Danio rerio gstr (Glutathione S-transferase rho)

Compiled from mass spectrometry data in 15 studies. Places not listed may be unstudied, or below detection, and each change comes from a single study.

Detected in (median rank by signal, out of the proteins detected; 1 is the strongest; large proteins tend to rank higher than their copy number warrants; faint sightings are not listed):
liver: rank 22 of 3000 (2 studies, 15 to 29)
testis: rank 56 of 1100 (1 study)
ventricle: rank 160 of 5000 (1 study)
atrium: rank 160 of 5300 (1 study)
sperm: rank 190 of 4700 (1 study)
eye: rank 150 of 2700 (1 study)
gut: rank 82 of 480 (1 study)
medulla oblongata: rank 100 of 580 (1 study)
heart: rank 190 of 1200 (1 study)
heart atrium: rank 160 of 830 (1 study)
tectum and habenula: rank 190 of 720 (1 study)
telencephalon: rank 210 of 700 (1 study)
gastrointestinal tract: rank 340 of 1700 (1 study)
endothelial cells: rank 470 of 2000 (1 study)
embryo: rank 650 of 2700 (2 studies, 300 to 1000)
PAC2 cells: rank 1600 of 6400 (1 study)

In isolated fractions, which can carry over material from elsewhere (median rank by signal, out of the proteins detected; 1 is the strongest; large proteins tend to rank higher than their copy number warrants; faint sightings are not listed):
lens, cortex: rank 180 of 1600 (1 study)
lens, nucleus: rank 280 of 1500 (1 study)

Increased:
day 28 (late stationary phase) vs day 4 (early exponential phase) [zebrafish PAC2 embryonic cell line cultured cells]: 2.3-fold (n=3)

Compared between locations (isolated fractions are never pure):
lens nucleus vs lens cortex [lens of adult wild-type AB zebrafish]: 1.8-fold lower (n=3)